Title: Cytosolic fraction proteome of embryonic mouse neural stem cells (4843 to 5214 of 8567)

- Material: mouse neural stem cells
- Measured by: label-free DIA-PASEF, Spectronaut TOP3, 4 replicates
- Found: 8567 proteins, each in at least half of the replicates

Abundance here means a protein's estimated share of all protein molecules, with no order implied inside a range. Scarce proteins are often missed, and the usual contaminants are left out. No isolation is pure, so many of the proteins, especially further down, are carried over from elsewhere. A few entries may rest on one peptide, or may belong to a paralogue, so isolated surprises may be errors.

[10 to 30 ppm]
Symbol	Protein	Known location
Abcg2	Broad substrate specificity ATP-binding cassette transporter ABCG2	cell membrane and apical cell membrane
Acadsb	Short/branched chain specific acyl-CoA dehydrogenase, mitochondrial	mitochondrion
Acsbg1	Long-chain-fatty-acid--CoA ligase ACSBG1	cytoplasm and cytoplasmic vesicle
Adam22	Disintegrin and metalloproteinase domain-containing protein 22	cell membrane and cell projection
Adcy6	Adenylate cyclase type 6	cell membrane and cell projection
Afg3l2	Mitochondrial inner membrane m-AAA protease component AFG3L2	mitochondrion
Aim2	Interferon-inducible protein AIM2	cytoplasm and inflammasome
Akirin2	Akirin-2	nucleus and cytoplasm
Aldh3a2	Aldehyde dehydrogenase family 3 member A2	membrane and microsome membrane
Alkbh3	Alpha-ketoglutarate-dependent dioxygenase alkB homolog 3	nucleus and cytoplasm
Alms1	Centrosome-associated protein ALMS1	cytoplasm and cytoskeleton
Anapc10	Anaphase-promoting complex subunit 10	
Ankrd52	Serine/threonine-protein phosphatase 6 regulatory ankyrin repeat subunit C	
Ap5z1	AP-5 complex subunit zeta-1	cytoplasm and nucleus
Apc2	Adenomatous polyposis coli protein 2	cytoplasm and cytoskeleton
Apex2	DNA-(apurinic or apyrimidinic site) endonuclease 2	nucleus and cytoplasm
Aph1a	Gamma-secretase subunit APH-1A	endoplasmic reticulum and Golgi
Aptx	Aprataxin	nucleus and nucleoplasm
Arg2	Arginase-2, mitochondrial	mitochondrion
Arhgap32	Rho GTPase-activating protein 32	postsynaptic density and cell projection
Arx	Homeobox protein ARX	nucleus
Asph	Aspartyl/asparaginyl beta-hydroxylase	endoplasmic reticulum and sarcoplasmic reticulum membrane
Atf2	Cyclic AMP-dependent transcription factor ATF-2	nucleus and cytoplasm
Atg4a	Cysteine protease ATG4A	cytoplasm
Atxn3	Ataxin-3	nucleus and lysosome
Axin1	Axin-1	cytoplasm and nucleus
B9d1	B9 domain-containing protein 1	cytoplasm and cytoskeleton
Bach1	Transcription regulator protein BACH1	nucleus
Bcap29	B-cell receptor-associated protein 29	endoplasmic reticulum
Bcdin3d	RNA 5'-monophosphate methyltransferase	cytoplasm
Bloc1s1	Biogenesis of lysosome-related organelles complex 1 subunit 1	mitochondrion and cytoplasm
Bmpr1a	Bone morphogenetic protein receptor type-1A	cell membrane and cell surface
Bora	Protein aurora borealis	
Braf	Serine/threonine-protein kinase B-raf	nucleus and cytoplasm
Caap1	Caspase activity and apoptosis inhibitor 1	
Cacna2d1	Voltage-dependent calcium channel subunit alpha-2/delta-1	membrane and cell membrane
Calcoco1	Calcium-binding and coiled-coil domain-containing protein 1	cytoplasm and nucleus
Camkk2	Calcium/calmodulin-dependent protein kinase kinase 2	nucleus and cytoplasm
Carmil3	Capping protein, Arp2/3 and myosin-I linker protein 3	cytoplasm and cell membrane
Ccdc186	Coiled-coil domain-containing protein 186	
Ccdc47	PAT complex subunit CCDC47	endoplasmic reticulum and rough endoplasmic reticulum membrane
Ccdc61	Centrosomal protein CCDC61	cytoplasm and cytoskeleton
Ccdc8	Coiled-coil domain-containing protein 8 homolog	cytoplasm and cytoskeleton
Ccnb2	G2/mitotic-specific cyclin-B2	
Ccnc	Cyclin-C	nucleus
Ccnt2	Cyclin-T2	cytoplasm and perinuclear region
Cdc26	Anaphase-promoting complex subunit CDC26	nucleus
Cdc42se1	CDC42 small effector protein 1	cytoplasm and cytoskeleton
Cdc6	Cell division control protein 6 homolog	nucleus and cytoplasm
Cdca3	Cell division cycle-associated protein 3	cytoplasm and cytosol
Cdip1	Cell death-inducing p53-target protein 1	late endosome membrane and lysosome
Cdk12	Cyclin-dependent kinase 12	nucleus
Celf3	CUGBP Elav-like family member 3	nucleus and cytoplasm
Cenatac	Centrosomal AT-AC splicing factor	
Cep112	Centrosomal protein of 112 kDa	cytoplasm and cytoskeleton
Cep152	Centrosomal protein of 152 kDa	cytoplasm and cytoskeleton
Chd9	Chromodomain-helicase-DNA-binding protein 9	cytoplasm and nucleus
Chm	Rab proteins geranylgeranyltransferase component A 1	cytoplasm and cytosol
Chmp2a	Charged multivesicular body protein 2a	late endosome membrane and cytoplasm
Chmp6	Charged multivesicular body protein 6	endomembrane system and endosome membrane
Chp1	Calcineurin B homologous protein 1	nucleus and cytoplasm
Chrac1	Chromatin accessibility complex protein 1	nucleus
Clk2	Dual specificity protein kinase CLK2	nucleus
Cnot4	CCR4-NOT transcription complex subunit 4	cytoplasm and nucleus
Cog4	Conserved oligomeric Golgi complex subunit 4	cytoplasm and cytosol
Col4a2	Collagen alpha-2(IV) chain	secreted and extracellular space
Coq9	Ubiquinone biosynthesis protein COQ9, mitochondrial	mitochondrion
Cpsf4	Cleavage and polyadenylation specificity factor subunit 4	nucleus
Cr1l	Complement component receptor 1-like protein	membrane
Cry2	Cryptochrome-2	cytoplasm and nucleus
Dcp1b	mRNA-decapping enzyme 1B	cytoplasm and nucleus
Dcp2	m7GpppN-mRNA hydrolase	cytoplasm and p-body
Dennd1a	DENN domain-containing protein 1A	cytoplasmic vesicle and clathrin-coated vesicle membrane
Desi1	Desumoylating isopeptidase 1	cytoplasm and nucleus
Dguok	Deoxyguanosine kinase, mitochondrial	mitochondrion and cytoplasm
Dhrs13	Dehydrogenase/reductase SDR family member 13	secreted
Dis3l	DIS3-like exonuclease 1	cytoplasm
Dlg5	Disks large homolog 5	cell junction and cell membrane
Dmap1	DNA methyltransferase 1-associated protein 1	nucleus and cytoplasm
Dnajc19	Mitochondrial import inner membrane translocase subunit TIM14	mitochondrion
Dusp23	Dual specificity protein phosphatase 23	cytoplasm and cytosol
Elf2	ETS-related transcription factor Elf-2	nucleus
Emb	Embigin	cell membrane and synapse
Emc2	ER membrane protein complex subunit 2	endoplasmic reticulum
Ephb1	Ephrin type-B receptor 1	cell membrane and early endosome membrane
Erbb2	Receptor tyrosine-protein kinase erbB-2	cell membrane and cell projection
Erbin	Erbin	cell junction and hemidesmosome
Ercc5	DNA excision repair protein ERCC-5	nucleus and chromosome
Evi5	Ecotropic viral integration site 5 protein	nucleus and cytoplasm
Fahd2a	Oxaloacetate tautomerase Fahd2a, mitochondrial	mitochondrion
Fam241b	Protein FAM241B	membrane
Fam3c	Protein FAM3C	secreted and cytoplasmic vesicle
Fam76a	Protein FAM76A	
Fancd2	Fanconi anemia group D2 protein homolog	nucleus
Fbh1	F-box DNA helicase 1	nucleus and chromosome
Fbxl17	F-box/LRR-repeat protein 17	cytoplasm and nucleus
Fgfr1op2	FGFR1 oncogene partner 2 homolog	cytoplasm
Fhod1	FH1/FH2 domain-containing protein 1	cytoplasm and cytosol
Fig4	Polyphosphoinositide phosphatase	endosome membrane
Flad1	FAD synthase	cytoplasm
Fndc3a	Fibronectin type-III domain-containing protein 3A	Golgi
Fnip1	Folliculin-interacting protein 1	lysosome and cytoplasm
Fnip2	Folliculin-interacting protein 2	lysosome and cytoplasm
Foxj3	Forkhead box protein J3	nucleus
Fuca1	Tissue alpha-L-fucosidase	lysosome
Gaa	Lysosomal alpha-glucosidase	lysosome
Gba1	Lysosomal acid glucosylceramidase	lysosome
Gdap2	Ganglioside-induced differentiation-associated protein 2	
Gfap	Glial fibrillary acidic protein	cytoplasm
Gigyf1	GRB10-interacting GYF protein 1	
Gimap4	GTPase IMAP family member 4	cytoplasm and cytosol
Gmeb2	Glucocorticoid modulatory element-binding protein 2	nucleus and cytoplasm
Gnptab	N-acetylglucosamine-1-phosphotransferase subunits alpha/beta	Golgi
Gosr1	Golgi SNAP receptor complex member 1	Golgi
Gpc6	Glypican-6	cell membrane and secreted
Gpsm2	G-protein-signaling modulator 2	cytoplasm and cell cortex
Gsdme	Gasdermin-E	cell membrane and cytoplasm
Gstt2	Glutathione S-transferase theta-2	cytoplasm and cytosol
Gtf2h4	General transcription factor IIH subunit 4	nucleus
Gtpbp2	GTP-binding protein 2	
Hdhd3	Haloacid dehalogenase-like hydrolase domain-containing protein 3	
Heatr5a	HEAT repeat-containing protein 5A	
Hltf	Helicase-like transcription factor	cytoplasm and nucleus
Hmces	Abasic site processing protein HMCES	chromosome
Hsf1	Heat shock factor protein 1	nucleus and cytoplasm
Hspa12a	Heat shock 70 kDa protein 12A	cytoplasm and nucleus
Ift20	Intraflagellar transport protein 20 homolog	Golgi and cytoplasm
Ift70a1	Intraflagellar transport protein 70A1	cell projection and cilium
Ift80	Intraflagellar transport protein 80 homolog	cytoplasm and cytoskeleton
Inpp4a	Inositol polyphosphate-4-phosphatase type I A	early endosome membrane and recycling endosome membrane
Ip6k2	Inositol hexakisphosphate kinase 2	nucleus
Isca2	Iron-sulfur cluster assembly 2 homolog, mitochondrial	mitochondrion
Iscu	Iron-sulfur cluster assembly enzyme ISCU	mitochondrion
Itgav	Integrin alpha-V	cell membrane and cell junction
Kcnab2	Voltage-gated potassium channel subunit beta-2	cytoplasm and membrane
Kctd1	BTB/POZ domain-containing protein KCTD1	nucleus
Kif14	Kinesin-like protein KIF14	nucleus and cytoplasm
Kif20b	Kinesin-like protein KIF20B	nucleus and cytoplasm
Kif27	Kinesin-like protein KIF27	cytoplasm and cytoskeleton
Klf13	Krueppel-like factor 13	nucleus
Klhl1	Kelch-like protein 1	cytoplasm and cytoskeleton
Klhl26	Kelch-like protein 26	
Kri1	Protein KRI1 homolog	
Ksr1	Kinase suppressor of Ras 1	cytoplasm and membrane
L2hgdh	L-2-hydroxyglutarate dehydrogenase, mitochondrial	mitochondrion
Lamtor5	Ragulator complex protein LAMTOR5	lysosome and cytoplasm
Lin28b	Protein lin-28 homolog B	nucleus and nucleolus
Lix1l	LIX1-like protein	
Lman2l	VIP36-like protein	endoplasmic reticulum and Golgi
Lnpep	Leucyl-cystinyl aminopeptidase	cell membrane and endomembrane system
Lonp2	Lon protease homolog 2, peroxisomal	peroxisome
Lrrc41	Leucine-rich repeat-containing protein 41	
Lrrc49	Leucine-rich repeat-containing protein 49	cytoplasm and cytoskeleton
Lztr1	Leucine-zipper-like transcriptional regulator 1	endomembrane system and recycling endosome
Macir	Macrophage immunometabolism regulator	cytoplasm and cell projection
Mad2l1bp	MAD2L1-binding protein	nucleus and nucleoplasm
Maf1	Repressor of RNA polymerase III transcription MAF1 homolog	nucleus and cytoplasm
Malsu1	Mitochondrial assembly of ribosomal large subunit protein 1	mitochondrion
Mapk8ip2	C-Jun-amino-terminal kinase-interacting protein 2	cytoplasm
Marf1	Meiosis regulator and mRNA stability factor 1	peroxisome
Mast1	Microtubule-associated serine/threonine-protein kinase 1	cell membrane and cytoplasm
Mbnl3	Muscleblind-like protein 3	nucleus and cytoplasm
Mcm8	DNA helicase MCM8	nucleus and chromosome
Mcrs1	Microspherule protein 1	nucleus and nucleolus
Med18	Mediator of RNA polymerase II transcription subunit 18	nucleus
Med28	Mediator of RNA polymerase II transcription subunit 28	nucleus and cytoplasm
Med7	Mediator of RNA polymerase II transcription subunit 7	nucleus
Megf10	Multiple epidermal growth factor-like domains protein 10	cell membrane and cell projection
Mettl21A	Protein N-lysine methyltransferase METTL21A	cytoplasm
Mettl9	Protein-L-histidine N-pros-methyltransferase	endoplasmic reticulum and mitochondrion
Mical3	[F-actin]-monooxygenase MICAL3	cytoplasm and cell cortex
Mief1	Mitochondrial dynamics protein MID51	mitochondrion
Mindy2	Ubiquitin carboxyl-terminal hydrolase MINDY-2	
Mospd2	Motile sperm domain-containing protein 2	endoplasmic reticulum
Mov10	Putative helicase MOV-10	cytoplasm and p-body
Mplkip	M-phase-specific PLK1-interacting protein	nucleus and cytoplasm
Mrm1	rRNA methyltransferase 1, mitochondrial	mitochondrion
Mrpl42	Large ribosomal subunit protein mL42	mitochondrion
Mrpl49	Large ribosomal subunit protein mL49	mitochondrion
Mrpl55	Large ribosomal subunit protein mL55	mitochondrion
Mrpl58	Large ribosomal subunit protein mL62	mitochondrion
Mrps18a	Large ribosomal subunit protein mL66	mitochondrion
Mrps35	Small ribosomal subunit protein mS35	mitochondrion
Mtarc2	Mitochondrial amidoxime reducing component 2	mitochondrion and peroxisome
Mthfsd	Methenyltetrahydrofolate synthase domain-containing protein	
Mtmr3	Phosphatidylinositol-3,5-bisphosphate 3-phosphatase MTMR3	cytoplasm and cytosol
Myl9	Myosin regulatory light polypeptide 9	cytoplasm and cytoskeleton
Myo1c	Unconventional myosin-Ic	cytoplasm and nucleus
Mzt1	Mitotic-spindle organizing protein 1	cytoplasm and cytoskeleton
Naa11	N-alpha-acetyltransferase 11	cytoplasm and nucleus
Naga	Alpha-N-acetylgalactosaminidase	lysosome
Nars2	Asparaginyl-tRNA synthetase	mitochondrion
Ncbp3	Nuclear cap-binding protein subunit 3	nucleus and cytoplasm
Ndufb1	NADH dehydrogenase [ubiquinone] 1 beta subcomplex subunit 1	mitochondrion
Ndufv3	NADH dehydrogenase [ubiquinone] flavoprotein 3, mitochondrial	mitochondrion
Nek4	Serine/threonine-protein kinase Nek4	cytoplasm and cell projection
Neo1	Neogenin	cell membrane
Nfatc4	Nuclear factor of activated T-cells, cytoplasmic 4	cytoplasm and nucleus
Nid2	Nidogen-2	secreted and extracellular space
Nomo1	BOS complex subunit NOMO1	endoplasmic reticulum
Nptn	Neuroplastin	cell membrane and postsynaptic density
Nqo1	NAD(P)H dehydrogenase [quinone] 1	cytoplasm and cytosol
Nrbp2	Nuclear receptor-binding protein 2	cytoplasm
Nsa2	Ribosome biogenesis protein NSA2 homolog	nucleus and nucleolus
Nsd2	Histone-lysine N-methyltransferase NSD2	nucleus and chromosome
Nubpl	Iron-sulfur cluster transfer protein NUBPL	mitochondrion
Nudt1	Oxidized purine nucleoside triphosphate hydrolase	cytoplasm and nucleus
Nup58	Nucleoporin p58/p45	nucleus and nuclear pore complex
Ogfod2	2-oxoglutarate and iron-dependent oxygenase domain-containing protein 2	
Oplah	5-oxoprolinase	cytoplasm and cytosol
Osbpl2	Oxysterol-binding protein-related protein 2	cytoplasm and cytosol
Osbpl9	Oxysterol-binding protein-related protein 9	late endosome membrane and Golgi
Otud5	OTU domain-containing protein 5	nucleus
Paip2	Polyadenylate-binding protein-interacting protein 2	cytoplasm
Papolg	Poly(A) polymerase gamma	nucleus
Pcdhga4	Protocadherin gamma-A4	cell membrane
Pcgf2	Polycomb group RING finger protein 2	nucleus
Pdia5	Protein disulfide-isomerase A5	endoplasmic reticulum
Pdlim5	PDZ and LIM domain protein 5	postsynaptic density and presynapse
Pdpr	Pyruvate dehydrogenase phosphatase regulatory subunit, mitochondrial	mitochondrion
Peli1	E3 ubiquitin-protein ligase pellino homolog 1	chromosome
Pex1	Peroxisomal ATPase PEX1	cytoplasm and cytosol
Pfkfb4	6-phosphofructo-2-kinase/fructose-2,6-bisphosphatase 4	
Pgghg	Protein-glucosylgalactosylhydroxylysine glucosidase	
Plag1	Zinc finger protein PLAG1	nucleus
Plbd2	Putative phospholipase B-like 2	lysosome
Plekhm2	Pleckstrin homology domain-containing family M member 2	cytoplasm and lysosome
Plxna2	Plexin-A2	cell membrane
Pms2	Mismatch repair endonuclease PMS2	nucleus
Poc1a	POC1 centriolar protein homolog A	cytoplasm and cytoskeleton
Pofut1	GDP-fucose protein O-fucosyltransferase 1	endoplasmic reticulum
Pofut2	GDP-fucose protein O-fucosyltransferase 2	endoplasmic reticulum and Golgi
Poglut1	Protein O-glucosyltransferase 1	endoplasmic reticulum
Poli	DNA polymerase iota	nucleus
Polr1e	DNA-directed RNA polymerase I subunit RPA49	nucleus and nucleolus
Polr3d	DNA-directed RNA polymerase III subunit RPC4	nucleus
Ppan	Suppressor of SWI4 1 homolog	nucleus and nucleolus
Pphln1	Periphilin-1	nucleus and cytoplasm
Ppif	Peptidyl-prolyl cis-trans isomerase F, mitochondrial	mitochondrion
Ppil3	Peptidyl-prolyl cis-trans isomerase-like 3	
Ppp1r10	Serine/threonine-protein phosphatase 1 regulatory subunit 10	nucleus and chromosome
Prag1	Inactive tyrosine-protein kinase PRAG1	cytoplasm and nucleus
Preb	Guanine nucleotide-exchange factor SEC12	endoplasmic reticulum and nucleus
Prkcb	Protein kinase C beta type	cytoplasm and nucleus
Prr3	Proline-rich protein 3	
Prxl2b	Prostamide/prostaglandin F synthase	cytoplasm and cytosol
Psd2	PH and SEC7 domain-containing protein 2	cell membrane and cell projection
Ptp4a2	Protein tyrosine phosphatase type IVA 2	cell membrane and early endosome
Ptpra	Receptor-type tyrosine-protein phosphatase alpha	cell membrane and cell junction
Q80WR5	UPF0688 protein C1orf174 homolog	nucleus
Q9CRC3	UPF0235 protein C15orf40 homolog	
Q9D9H8	Mitochondrial protein C2orf69 homolog	mitochondrion
Qprt	Nicotinate-nucleotide pyrophosphorylase [carboxylating]	
Rab2b	Ras-related protein Rab-2B	cell membrane and endoplasmic reticulum
Rab3il1	Guanine nucleotide exchange factor for Rab-3A	
Rab4a	Ras-related protein Rab-4A	membrane and cytoplasm
Rac3	Ras-related C3 botulinum toxin substrate 3	cytoplasm and endomembrane system
Rad51b	DNA repair protein RAD51 homolog 2	nucleus
Ralgps2	Ras-specific guanine nucleotide-releasing factor RalGPS2	cytoplasm and cell membrane
Rbm15b	Putative RNA-binding protein 15B	nucleus and nucleoplasm
Rbm45	RNA-binding protein 45	cytoplasm and nucleus
Rc3h1	Roquin-1	cytoplasm and p-body
Rfwd3	E3 ubiquitin-protein ligase RFWD3	nucleus and pml body
Rnd3	Rho-related GTP-binding protein RhoE	Golgi
Rnf121	E3 ubiquitin ligase Rnf121	endoplasmic reticulum
Rnf123	E3 ubiquitin-protein ligase RNF123	cytoplasm
Rnf187	E3 ubiquitin-protein ligase RNF187	cytoplasm and nucleus
Rnf7	RING-box protein 2	cytoplasm and nucleus
Rnf8	E3 ubiquitin-protein ligase RNF8	nucleus and cytoplasm
Rp2	Protein XRP2	cell membrane and cell projection
Rpap2	Putative RNA polymerase II subunit B1 CTD phosphatase Rpap2	cytoplasm and nucleus
Rpp21	Ribonuclease P protein subunit p21	nucleus and nucleolus
Sacm1l	Phosphatidylinositol-3-phosphatase SAC1	endoplasmic reticulum and Golgi
Samtor	S-adenosylmethionine sensor upstream of mTORC1	
Scamp1	Secretory carrier-associated membrane protein 1	Golgi and recycling endosome membrane
Sco1	Protein SCO1 homolog, mitochondrial	mitochondrion
Scpep1	Retinoid-inducible serine carboxypeptidase	secreted
Scrn3	Secernin-3	
Scyl1	N-terminal kinase-like protein	cytoplasm and cytoskeleton
Scyl2	SCY1-like protein 2	cytoplasmic vesicle and clathrin-coated vesicle
Sec14l2	SEC14-like protein 2	cytoplasm and nucleus
Sec61a1	Protein transport protein Sec61 subunit alpha isoform 1	endoplasmic reticulum
Selenon	Selenoprotein N	endoplasmic reticulum
Selenow	Selenoprotein W	cytoplasm
Sh3gl2	Endophilin-A1	cytoplasm and membrane
Sharpin	Sharpin	cytoplasm and cytosol
Shq1	Protein SHQ1 homolog	cytoplasm and cytosol
Ska1	SKA complex subunit 1	cytoplasm and cytoskeleton
Ska2	SKA complex subunit 2	cytoplasm and cytoskeleton
Slc1a4	Neutral amino acid transporter A	membrane and melanosome
Slc25a20	Mitochondrial carnitine/acylcarnitine carrier protein	mitochondrion
Slc25a24	Mitochondrial adenyl nucleotide antiporter SLC25A24	mitochondrion
Slc44a2	Choline transporter-like protein 2	cell membrane and mitochondrion
Smarcb1	SWI/SNF-related matrix-associated actin-dependent regulator of chromatin subfamily B member 1	nucleus
Smarcc1	SWI/SNF complex subunit SMARCC1	nucleus and cytoplasm
Smc6	Structural maintenance of chromosomes protein 6	nucleus and chromosome
Smyd2	N-lysine methyltransferase SMYD2	cytoplasm and cytosol
Snip1	Smad nuclear-interacting protein 1	nucleus
Snrk	SNF-related serine/threonine-protein kinase	nucleus
Snrnp27	U4/U6.U5 small nuclear ribonucleoprotein 27 kDa protein	nucleus
Snrpb	Small nuclear ribonucleoprotein-associated protein B	cytoplasm and cytosol
Snx24	Sorting nexin-24	cytoplasmic vesicle membrane
Spata13	Spermatogenesis-associated protein 13	cytoplasm and cell projection
Spcs3	Signal peptidase complex subunit 3	endoplasmic reticulum
Sphk2	Sphingosine kinase 2	lysosome and cytoplasm
Ssr1	Translocon-associated protein subunit alpha	endoplasmic reticulum
Ssr3	Translocon-associated protein subunit gamma	endoplasmic reticulum
Stard7	StAR-related lipid transfer protein 7, mitochondrial	mitochondrion
Svil	Supervillin	cell membrane and cytoplasm
Svip	Small VCP/p97-interacting protein	membrane and smooth endoplasmic reticulum membrane
Syap1	Synapse-associated protein 1	cytoplasm and perinuclear region
Taf1b	TATA box-binding protein-associated factor RNA polymerase I subunit B	nucleus and nucleolus
Tagln	Transgelin	cytoplasm
Tbc1d24	TBC1 domain family member 24	cell membrane and cytoplasm
Tbc1d7	TBC1 domain family member 7	lysosome and cytoplasmic vesicle
Tceal5	Transcription elongation factor A protein-like 5	nucleus
Tdrkh	Tudor and KH domain-containing protein	cytoplasm and mitochondrion
Tecpr1	Tectonin beta-propeller repeat-containing protein 1	cytoplasmic vesicle and autophagosome membrane
Tfcp2	Alpha-globin transcription factor CP2	nucleus
Thap4	Peroxynitrite isomerase THAP4	cytoplasm and nucleus
Timm22	Mitochondrial import inner membrane translocase subunit Tim22	mitochondrion
Timm9	Mitochondrial import inner membrane translocase subunit Tim9	mitochondrion
Tjap1	Tight junction-associated protein 1	Golgi and cell junction
Tmem106b	Transmembrane protein 106B	late endosome membrane and lysosome
Tmem223	Transmembrane protein 223	mitochondrion
Tmem30a	Cell cycle control protein 50A	membrane and cell membrane
Tmem33	Transmembrane protein 33	endoplasmic reticulum and melanosome
Tmf1	TATA element modulatory factor	cytoplasm and nucleus
Tmx3	Protein disulfide-isomerase TMX3	endoplasmic reticulum
Tnks	Poly [ADP-ribose] polymerase tankyrase-1	cytoplasm and Golgi
Tnrc18	Trinucleotide repeat-containing gene 18 protein	
Tpbg	Trophoblast glycoprotein	cell membrane
Tprg1l	Tumor protein p63-regulated gene 1-like protein	cytoplasmic vesicle and secretory vesicle
Trappc6a	Trafficking protein particle complex subunit 6A	Golgi and endoplasmic reticulum
Trim3	Tripartite motif-containing protein 3	cytoplasm and early endosome
Trim41	E3 ubiquitin-protein ligase TRIM41	cytoplasm and nucleus
Trpc2	Short transient receptor potential channel 2	membrane
Ttf2	Transcription termination factor 2	cytoplasm and nucleus
Ttll1	Polyglutamylase complex subunit TTLL1	cytoplasm and cytoskeleton
Ttpal	Alpha-tocopherol transfer protein-like	
Tubgcp6	Gamma-tubulin complex component 6	cytoplasm and cytoskeleton
Tulp3	Tubby-related protein 3	nucleus and cell membrane
Tusc2	Tumor suppressor candidate 2	
Tusc3	Dolichyl-diphosphooligosaccharide--protein glycosyltransferase subunit TUSC3	endoplasmic reticulum
Txnip	Thioredoxin-interacting protein	cytoplasm
Uck1	Uridine-cytidine kinase 1	
Ufsp1	Ufm1-specific protease 1	cytoplasm and cytosol
Uhrf2	E3 ubiquitin-protein ligase UHRF2	nucleus and chromosome
Upp1	Uridine phosphorylase 1	
Urb1	Nucleolar pre-ribosomal-associated protein 1	nucleus and nucleolus
Utp14b	U3 small nucleolar RNA-associated protein 14 homolog B	nucleus and nucleolus
Utp20	Small subunit processome component 20 homolog	nucleus and nucleolus
Vamp2	Vesicle-associated membrane protein 2	cytoplasmic vesicle and secretory vesicle
Vps13b	Intermembrane lipid transfer protein VPS13B	recycling endosome membrane and cytoplasmic vesicle
Vrk3	Serine/threonine-protein kinase VRK3	nucleus and cytoplasm
Vti1a	Vesicle transport through interaction with t-SNAREs homolog 1A	Golgi
Vwa5a	von Willebrand factor A domain-containing protein 5A	
Wdfy2	WD repeat and FYVE domain-containing protein 2	endosome and early endosome
Wdr45	WD repeat domain phosphoinositide-interacting protein 4	preautophagosomal structure and cytoplasm
Wdr53	WD repeat-containing protein 53	
Wdr83	WD repeat domain-containing protein 83	cytoplasm and lysosome
Xpnpep3	Xaa-Pro aminopeptidase 3	mitochondrion and cytoplasm
Zc3h3	Zinc finger CCCH domain-containing protein 3	nucleus
Zfand5	AN1-type zinc finger protein 5	cytoplasm
Zfp26	Zinc finger protein 26	nucleus
Zfyve16	Zinc finger FYVE domain-containing protein 16	cytoplasm and early endosome membrane
Zmat3	Zinc finger matrin-type protein 3	nucleus and nucleolus
Zmiz1	Zinc finger MIZ domain-containing protein 1	nucleus and nucleoplasm
Zmpste24	CAAX prenyl protease 1 homolog	endoplasmic reticulum and nucleus
Znf316	Zinc finger protein 316	nucleus
Znhit3	Zinc finger HIT domain-containing protein 3	cytoplasm and nucleus
Zrsr2	U2 small nuclear ribonucleoprotein auxiliary factor 35 kDa subunit-related protein 2	nucleus